## Sus scrofa Gamma-interferon-inducible-lysosomal thiol reductase (IFI30)

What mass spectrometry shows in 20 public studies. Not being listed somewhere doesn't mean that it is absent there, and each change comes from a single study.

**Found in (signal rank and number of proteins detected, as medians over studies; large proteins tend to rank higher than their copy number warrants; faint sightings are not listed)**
- monocyte-derived macrophages (Sus scrofa with Suid alphaherpesvirus 1); #12 of 200 (1 study)
- monocyte-derived macrophages; #12 of 170 (1 study)
- monocyte-derived macrophages (Sus scrofa with African swine fever virus); #18 of 270 (1 study)
- peripheral blood mononuclear cells; #280 of 2800 (1 study)
- liver; #570 of 5600 (1 study)
- fermented sausage (Sus scrofa with Lactococcus lactis); #580 of 1900 (1 study)
- WSL cells; #880 of 3600 (1 study)
- lung; #1100 of 4600 (1 study)
- lung lower lobe; #950 of 3200 (1 study)
- lung upper lobe; #920 of 2900 (1 study)
- jejunum (Sus scrofa domesticus with Porcine epidemic diarrhea virus); #620 of 1300 (1 study)
- lung; #1400 of 6100 (1 study)
- airway leukocytes; #920 of 2400 (1 study)
- jejunum; #690 of 1300 (1 study)
- skeletal muscle; #1100 of 2100 (1 study)
- granulosa cells; #1600 of 4300 (1 study)
- muscle satellite cells; #1300 of 2700 (1 study)
- endometrium; #2100 of 5100 (1 study)
- pancreatic ductal organoids; #2700 of 8300 (1 study)
- pancreas; #2700 of 6500 (2 studies, 2200 to 3200)
- right atrium; #3300 of 5200 (1 study)
- left atrium; #3600 of 5200 (1 study)

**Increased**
- blood plasma of female Yorkshire pigs depleted of abundant proteins, 36 h into the experiment; abdominal sepsis with early APRV vs sham laparotomy: 1.8× (n=4)
- skeletal muscle (tibialis cranialis) of 3.5-month-old pigs; Duchenne muscular dystrophy model (DMD exon 52 deletion) vs wild type: 6.2× (n=3)